# Proteins in membrane extracts of human PNT2 prostate epithelial cells (1 to 251 of 3020)

PNT2 is an immortalized line of normal human prostate epithelium. Membrane proteins were extracted and analysed by label-free mass spectrometry. The samples combine untreated, antibody-only and hydrogen peroxide controls with cells labelled using iron(III)-modified antibodies against the sodium/potassium ATPase alpha-1 subunit (ATP1A1). The iron catalyses oxidation of proteins lying near the antibody's epitope, which is how the method maps the target's neighbours.

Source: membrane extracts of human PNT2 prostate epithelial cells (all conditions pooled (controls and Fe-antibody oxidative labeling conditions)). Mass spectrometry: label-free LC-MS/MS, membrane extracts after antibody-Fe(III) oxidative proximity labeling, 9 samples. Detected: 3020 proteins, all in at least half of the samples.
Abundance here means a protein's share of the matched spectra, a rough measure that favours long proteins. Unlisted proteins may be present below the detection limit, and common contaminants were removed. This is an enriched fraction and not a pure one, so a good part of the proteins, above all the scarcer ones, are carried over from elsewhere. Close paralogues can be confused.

* KRT8 [P05787] — 1.5%, known location: cytoplasm and nucleus
* PRKDC [P78527] — 1.3%, known location: nucleus and nucleolus
* PLEC [Q15149] — 1.2%, known location: cytoplasm and cytoskeleton
* KRT18 [P05783] — 1%, known location: nucleus and cytoplasm
* ACTB [P60709] — 0.98%, known location: cytoplasm and cytoskeleton
* DYNC1H1 [Q14204] — 0.94%, known location: cytoplasm and cytoskeleton
* EEF1A1 [P68104] — 0.86%, known location: cytoplasm and nucleus
* KRT19 [P08727] — 0.86%
* FLNB [O75369] — 0.7%, known location: cytoplasm and cell cortex
* H3C1 [P68431] — 0.64%, known location: nucleus and chromosome
* H4C1 [P62805] — 0.63%, known location: nucleus and chromosome
* DSP [P15924] — 0.62%, known location: cell junction and desmosome
* SLC25A6 [P12236] — 0.57%, known location: mitochondrion and membrane
* PHB1 [P35232] — 0.56%, known location: mitochondrion and nucleus
* GAPDH [P04406] — 0.53%, known location: cytoplasm and cytosol
* CANX [P27824] — 0.49%, known location: endoplasmic reticulum and mitochondrion
* MYOF [Q9NZM1] — 0.49%, known location: cell membrane and nucleus
* VDAC1 [P21796] — 0.46%, known location: mitochondrion and cell membrane
* H3C15 [Q71DI3] — 0.45%, known location: nucleus and chromosome
* KRT7 [P08729] — 0.43%, known location: cytoplasm
* HNRNPM [P52272] — 0.42%, known location: nucleus and nucleolus
* ATP1A1 [P05023] — 0.41%, known location: cell membrane and basolateral cell membrane
* MYH9 [P35579] — 0.39%, known location: cytoplasm and cytoskeleton
* FLNA [P21333] — 0.39%, known location: cytoplasm and cell cortex
* CLTC [Q00610] — 0.37%, known location: cytoplasmic vesicle membrane and membrane
* ITGB1 [P05556] — 0.37%, known location: cell membrane and cell projection
* GCN1 [Q92616] — 0.37%, known location: cytoplasm
* TFRC [P02786] — 0.36%, known location: cell membrane and melanosome
* RPL3 [P39023] — 0.36%, known location: nucleus and nucleolus
* EEF2 [P13639] — 0.36%, known location: cytoplasm and nucleus
* RPL8 [P62917] — 0.35%, known location: cytoplasm
* H2BC12/H2BC12L/H2BC5/… [O60814] — 0.32%, known location: nucleus and chromosome
* HNRNPU [Q00839] — 0.32%, known location: nucleus and chromosome
* DHX9 [Q08211] — 0.31%, known location: nucleus and nucleoplasm
* EGFR [P00533] — 0.31%, known location: cell membrane and endoplasmic reticulum
* RPN2 [P04844] — 0.31%, known location: endoplasmic reticulum
* ATP2A2 [P16615] — 0.3%, known location: endoplasmic reticulum and sarcoplasmic reticulum membrane
* ANPEP [P15144] — 0.28%, known location: cell membrane
* HSPA5 [P11021] — 0.28%, known location: endoplasmic reticulum and melanosome
* PKM [P14618] — 0.27%, known location: cytoplasm and nucleus
* XRCC5 [P13010] — 0.26%, known location: nucleus and nucleolus
* RPN1 [P04843] — 0.26%, known location: endoplasmic reticulum and melanosome
* RPL4 [P36578] — 0.25%, known location: cytoplasm
* KTN1 [Q86UP2] — 0.25%, known location: endoplasmic reticulum
* ITGB4 [P16144] — 0.25%, known location: cell membrane and cell junction
* GANAB [Q14697] — 0.25%, known location: endoplasmic reticulum and Golgi
* MYBBP1A [Q9BQG0] — 0.25%, known location: cytoplasm and nucleus
* ITPR3 [Q14573] — 0.23%, known location: endoplasmic reticulum and cytoplasmic vesicle
* VAPA [Q9P0L0] — 0.23%, known location: endoplasmic reticulum and cell membrane
* MYO1B [O43795] — 0.23%
* SEC61A1 [P61619] — 0.22%, known location: endoplasmic reticulum
* SNRNP200 [O75643] — 0.21%, known location: nucleus
* SLC3A2 [P08195] — 0.21%, known location: apical cell membrane and cell membrane
* ACSL3 [O95573] — 0.21%, known location: mitochondrion and peroxisome
* IQGAP1 [P46940] — 0.21%, known location: cell membrane and nucleus
* RPL7A [P62424] — 0.21%, known location: cytoplasm
* PHB2 [Q99623] — 0.2%, known location: mitochondrion and cytoplasm
* H2AC11 [P0C0S8] — 0.2%, known location: nucleus and chromosome
* SLC25A5 [P05141] — 0.2%, known location: mitochondrion and membrane
* ESYT1 [Q9BSJ8] — 0.2%, known location: endoplasmic reticulum and cell membrane
* MATR3 [P43243] — 0.19%, known location: nucleus
* RPL5 [P46777] — 0.19%, known location: cytoplasm and nucleus
* RPL9 [P32969] — 0.19%, known location: cytoplasm
* RPL15 [P61313] — 0.19%, known location: cytoplasm
* RPS23 [P62266] — 0.19%, known location: cytoplasm and cytosol
* RPS2 [P15880] — 0.19%, known location: cytoplasm and nucleus
* ALPP [P05187] — 0.18%, known location: cell membrane
* ALCAM [Q13740] — 0.18%, known location: cell membrane and cell projection
* EMC1 [Q8N766] — 0.18%, known location: endoplasmic reticulum
* NUP210 [Q8TEM1] — 0.18%, known location: nucleus and nuclear pore complex
* DDX21 [Q9NR30] — 0.18%, known location: nucleus and nucleolus
* NUMA1 [Q14980] — 0.17%, known location: nucleus and nucleoplasm
* DDOST [P39656] — 0.17%, known location: endoplasmic reticulum
* ESYT2 [A0FGR8] — 0.17%, known location: cell membrane and endoplasmic reticulum
* RPL7 [P18124] — 0.17%, known location: cytoplasm
* AHNAK [Q09666] — 0.17%, known location: nucleus
* HNRNPA1 [P09651] — 0.17%, known location: nucleus and cytoplasm
* FASN [P49327] — 0.17%, known location: cytoplasm and melanosome
* FAM83H [Q6ZRV2] — 0.17%, known location: cytoplasm and cytoskeleton
* LMNA [P02545] — 0.17%, known location: nucleus and nucleoplasm
* KPNB1 [Q14974] — 0.17%, known location: cytoplasm and nucleus
* MYO1C [O00159] — 0.16%, known location: cytoplasm and nucleus
* EEF1G [P26641] — 0.16%
* NCEH1 [Q6PIU2] — 0.16%, known location: cell membrane and microsome
* PRPF8 [Q6P2Q9] — 0.16%, known location: nucleus
* DDX5 [P17844] — 0.16%, known location: nucleus and nucleolus
* TMED9 [Q9BVK6] — 0.16%, known location: endoplasmic reticulum and Golgi
* NUP205 [Q92621] — 0.16%, known location: nucleus and nuclear pore complex
* TOP2A [P11388] — 0.16%, known location: cytoplasm and nucleus
* ANXA2 [P07355] — 0.16%, known location: secreted and extracellular space
* ASPH [Q12797] — 0.16%, known location: endoplasmic reticulum and sarcoplasmic reticulum membrane
* ITGA2 [P17301] — 0.16%, known location: membrane
* HNRNPA2B1 [P22626] — 0.16%, known location: nucleus and nucleoplasm
* HNRNPL [P14866] — 0.16%, known location: nucleus and nucleoplasm
* SF3B1 [O75533] — 0.15%, known location: nucleus
* MTHFD1 [P11586] — 0.15%, known location: cytoplasm
* UQCRC2 [P22695] — 0.15%, known location: mitochondrion
* LRPPRC [P42704] — 0.15%, known location: mitochondrion and nucleus
* GPRC5A [Q8NFJ5] — 0.15%, known location: cell membrane and cytoplasmic vesicle membrane
* MOGS [Q13724] — 0.15%, known location: endoplasmic reticulum
* RPL6 [Q02878] — 0.15%, known location: cytoplasm and cytosol
* HEATR1 [Q9H583] — 0.15%, known location: nucleus and nucleolus
* IGF2R [P11717] — 0.14%, known location: Golgi and endosome membrane
* HSPA8 [P11142] — 0.14%, known location: cytoplasm and melanosome
* HNRNPC [P07910] — 0.14%, known location: nucleus
* CALR [P27797] — 0.14%, known location: endoplasmic reticulum and cytoplasm
* RPS4X [P62701] — 0.14%, known location: cytoplasm and nucleus
* IMMT [Q16891] — 0.14%, known location: mitochondrion
* NUP155 [O75694] — 0.14%, known location: nucleus and nuclear pore complex
* RPL10A [P62906] — 0.14%, known location: cytoplasm
* HNRNPK [P61978] — 0.14%, known location: cytoplasm and nucleus
* ILVBL [A1L0T0] — 0.14%, known location: endoplasmic reticulum
* RPS5 [P46782] — 0.14%, known location: cytoplasm and nucleus
* LDHA [P00338] — 0.14%, known location: cytoplasm
* CCDC47 [Q96A33] — 0.14%, known location: endoplasmic reticulum and rough endoplasmic reticulum membrane
* EIF4A1 [P60842] — 0.14%, known location: cytoplasm and perinuclear region
* ABCD3 [P28288] — 0.14%, known location: peroxisome
* PDIA3 [P30101] — 0.14%, known location: endoplasmic reticulum and melanosome
* LRRC59 [Q96AG4] — 0.14%, known location: microsome membrane and endoplasmic reticulum
* HSP90B1 [P14625] — 0.14%, known location: endoplasmic reticulum and sarcoplasmic reticulum lumen
* ILF2 [Q12905] — 0.14%, known location: nucleus and nucleolus
* PTBP1 [P26599] — 0.13%, known location: nucleus
* CTNND1 [O60716] — 0.13%, known location: cell junction and adherens junction
* VDAC2 [P45880] — 0.13%, known location: mitochondrion and membrane
* TUBB [P07437] — 0.13%, known location: cytoplasm and cytoskeleton
* AP2B1 [P63010] — 0.13%, known location: cell membrane and membrane
* GNAI2 [P04899] — 0.13%, known location: cytoplasm and cytoskeleton
* RPL13 [P26373] — 0.13%, known location: cytoplasm
* TECR [Q9NZ01] — 0.13%, known location: endoplasmic reticulum
* APMAP [Q9HDC9] — 0.13%, known location: membrane
* NT5E [P21589] — 0.13%, known location: cell membrane
* TOMM40 [O96008] — 0.13%, known location: mitochondrion
* LMNB1 [P20700] — 0.13%, known location: nucleus
* DSG2 [Q14126] — 0.13%, known location: cell membrane and cell junction
* EIF4G1 [Q04637] — 0.13%, known location: cytoplasm and nucleus
* RPL18A [Q02543] — 0.12%, known location: cytoplasm
* PTGES [O14684] — 0.12%, known location: membrane and cytoplasm
* NCAPD2 [Q15021] — 0.12%, known location: nucleus and cytoplasm
* RTN4 [Q9NQC3] — 0.12%, known location: endoplasmic reticulum and cell membrane
* RPS3 [P23396] — 0.12%, known location: cytoplasm and nucleus
* ATAD3A [Q9NVI7] — 0.12%, known location: mitochondrion
* CPT1A [P50416] — 0.12%, known location: mitochondrion
* MGST1 [P10620] — 0.12%, known location: endoplasmic reticulum and mitochondrion
* FBL [P22087] — 0.12%, known location: nucleus and nucleolus
* NONO [Q15233] — 0.12%, known location: nucleus and nucleolus
* RACK1 [P63244] — 0.12%, known location: cell membrane and cytoplasm
* RAB11A [P62491] — 0.12%, known location: cell membrane and endosome membrane
* ILF3 [Q12906] — 0.12%, known location: nucleus and nucleolus
* DHCR7 [Q9UBM7] — 0.12%, known location: endoplasmic reticulum
* RPS27A [P62979] — 0.12%, known location: cytoplasm and nucleus
* TMED2 [Q15363] — 0.12%, known location: cytoplasmic vesicle membrane and cytoplasmic vesicle
* ATL3 [Q6DD88] — 0.11%, known location: endoplasmic reticulum
* L1CAM [P32004] — 0.11%, known location: cell membrane and cell projection
* AGPS [O00116] — 0.11%, known location: peroxisome
* SFPQ [P23246] — 0.11%, known location: nucleus and cytoplasm
* EIF3A [Q14152] — 0.11%, known location: cytoplasm
* TUBA1B [P68363] — 0.11%, known location: cytoplasm and cytoskeleton
* SEPTIN9 [Q9UHD8] — 0.11%, known location: cytoplasm and cytoskeleton
* CCT3 [P49368] — 0.11%, known location: cytoplasm
* TMPO [P42167] — 0.11%, known location: nucleus and cytoplasm
* CAD [P27708] — 0.11%, known location: cytoplasm and nucleus
* HSD17B12 [Q53GQ0] — 0.11%, known location: endoplasmic reticulum
* RPL10 [P27635] — 0.11%, known location: cytoplasm
* NOMO3/NOMO2 [P69849] — 0.11%, found in 6 of 9, known location: endoplasmic reticulum
* UTP20 [O75691] — 0.11%, known location: nucleus and nucleolus
* HSPD1 [P10809] — 0.11%, known location: mitochondrion
* MTDH [Q86UE4] — 0.11%, known location: endoplasmic reticulum and nucleus
* RPS3A [P61247] — 0.11%, known location: cytoplasm and nucleus
* CKAP5 [Q14008] — 0.11%, known location: cytoplasm and cytoskeleton
* RPLP0 [P05388] — 0.11%, known location: nucleus and cytoplasm
* HMOX2 [P30519] — 0.11%, known location: microsome membrane and endoplasmic reticulum
* CTNNA1 [P35221] — 0.11%, known location: cytoplasm and cytoskeleton
* BCAP31 [P51572] — 0.11%, known location: endoplasmic reticulum
* P4HB [P07237] — 0.11%, known location: endoplasmic reticulum and melanosome
* TKT [P29401] — 0.11%
* RRP12 [Q5JTH9] — 0.11%, known location: nucleus and nucleolus
* RPL17 [P18621] — 0.11%, known location: cytoplasm
* MDN1 [Q9NU22] — 0.11%, known location: nucleus and nucleolus
* MYH10 [P35580] — 0.11%, known location: cell projection and lamellipodium
* RPL32 [P62910] — 0.11%, known location: cytoplasm
* SPTBN1 [Q01082] — 0.11%, known location: cytoplasm and cytoskeleton
* TMED10 [P49755] — 0.11%, known location: endoplasmic reticulum and Golgi
* SLC2A1 [P11166] — 0.11%, known location: cell membrane and melanosome
* ACLY [P53396] — 0.1%, known location: cytoplasm and cytosol
* UQCRC1 [P31930] — 0.1%, known location: mitochondrion
* CYFIP1 [Q7L576] — 0.1%, known location: cytoplasm and perinuclear region
* SLC25A3 [Q00325] — 0.1%, known location: mitochondrion
* DDX3X [O00571] — 0.1%, known location: cell membrane and nucleus
* PLXNB2 [O15031] — 0.1%, known location: cell membrane
* CSE1L [P55060] — 0.1%, known location: cytoplasm and nucleus
* TACSTD2 [P09758] — 0.1%, known location: membrane
* FAF2 [Q96CS3] — 0.1%, known location: cytoplasm and lipid droplet
* NAT10 [Q9H0A0] — 0.1%, known location: nucleus and nucleolus
* SLC25A24 [Q6NUK1] — 0.1%, known location: mitochondrion
* GALNT7 [Q86SF2] — 0.1%, known location: Golgi
* RPS8 [P62241] — 0.1%, known location: cytoplasm and membrane
* CCT4 [P50991] — 0.1%, known location: cytoplasm and melanosome
* DDX39B [Q13838] — 0.1%, known location: nucleus and cytoplasm
* RRBP1 [Q9P2E9] — 0.1%, known location: endoplasmic reticulum
* ITGA6 [P23229] — 0.1%, known location: cell membrane
* ATP5F1A [P25705] — 0.099%, known location: mitochondrion and cell membrane
* PFKP [Q01813] — 0.099%, known location: cytoplasm
* RAB7A [P51149] — 0.099%, known location: cytoplasmic vesicle and phagosome membrane
* NOP56 [O00567] — 0.098%, known location: nucleus and nucleolus
* SMCHD1 [A6NHR9] — 0.098%, known location: chromosome
* TOR1AIP1 [Q5JTV8] — 0.098%, known location: nucleus
* RSL1D1 [O76021] — 0.098%, known location: nucleus and nucleolus
* HSD17B4 [P51659] — 0.098%, known location: peroxisome
* STT3B [Q8TCJ2] — 0.098%, known location: endoplasmic reticulum
* GALNT3 [Q14435] — 0.097%, known location: Golgi
* TOMM70 [O94826] — 0.097%, known location: mitochondrion
* RPL13A [P40429] — 0.096%, known location: cytoplasm
* SFXN1 [Q9H9B4] — 0.096%, known location: mitochondrion
* SND1 [Q7KZF4] — 0.095%, known location: cytoplasm and nucleus
* RAB1B [Q9H0U4] — 0.095%, known location: cytoplasm and membrane
* HLA-A [P04439] — 0.095%, known location: cell membrane and endoplasmic reticulum
* LBR [Q14739] — 0.094%, known location: nucleus and endoplasmic reticulum
* CYB5R3 [P00387] — 0.094%, known location: endoplasmic reticulum and mitochondrion
* SLC16A3 [O15427] — 0.094%, known location: cell membrane and basolateral cell membrane
* SEC63 [Q9UGP8] — 0.094%, known location: endoplasmic reticulum
* LMAN2 [Q12907] — 0.093%, known location: endoplasmic reticulum and Golgi
* ECE1 [P42892] — 0.093%, known location: cell membrane
* NCKAP1 [Q9Y2A7] — 0.093%, known location: cell membrane and cell projection
* EPHA2 [P29317] — 0.092%, known location: cell membrane and cell projection
* G3BP1 [Q13283] — 0.092%, known location: cytoplasm and cytosol
* NSDHL [Q15738] — 0.092%, known location: endoplasmic reticulum and lipid droplet
* DHCR24 [Q15392] — 0.092%, known location: endoplasmic reticulum and Golgi
* GPD2 [P43304] — 0.092%, known location: mitochondrion
* ITGA3 [P26006] — 0.092%, known location: cell membrane and cell projection
* MTCH2 [Q9Y6C9] — 0.092%, known location: mitochondrion
* RPL12 [P30050] — 0.091%, known location: cytoplasm
* ZMPSTE24 [O75844] — 0.091%, known location: endoplasmic reticulum and nucleus
* NPM1 [P06748] — 0.091%, known location: nucleus and nucleolus
* HSP90AB1 [P08238] — 0.091%, known location: cytoplasm and melanosome
* EIF4G2 [P78344] — 0.09%
* MVP [Q14764] — 0.089%, known location: cytoplasm and nucleus
* RPS7 [P62081] — 0.089%, known location: cytoplasm and cytoskeleton
* EPHX1 [P07099] — 0.088%, known location: microsome membrane and endoplasmic reticulum
* TM9SF2 [Q99805] — 0.088%, known location: endosome membrane and Golgi
* ATP1B3 [P54709] — 0.088%, known location: apical cell membrane and basolateral cell membrane
* EMD [P50402] — 0.087%, known location: nucleus
* YBX1 [P67809] — 0.087%, known location: cytoplasm and nucleus
* RBMX [P38159] — 0.087%, known location: nucleus
* RDH11 [Q8TC12] — 0.087%, known location: endoplasmic reticulum
* SLC16A1 [P53985] — 0.087%, known location: cell membrane and basolateral cell membrane
* STOML2 [Q9UJZ1] — 0.087%, known location: cell membrane and mitochondrion
* SUN1 [O94901] — 0.087%, known location: nucleus
* SPTBN2 [O15020] — 0.087%, known location: cytoplasm and cytoskeleton
* H2AC18 [Q6FI13] — 0.086%, found in 8 of 9, known location: nucleus and chromosome
* RPL35A [P18077] — 0.086%, known location: cytoplasm
* ADAM10 [O14672] — 0.086%, known location: cell membrane and Golgi

Epithelial keratins 8, 18, 19 and 7 rank high, alongside plasma-membrane proteins such as ATP1A1, EGFR, integrin beta-1 and the transferrin receptor. Histones H3 and H4, ribosomal proteins and DNA-PK are also abundant, which shows that the membrane extract retains substantial nuclear and cytosolic material.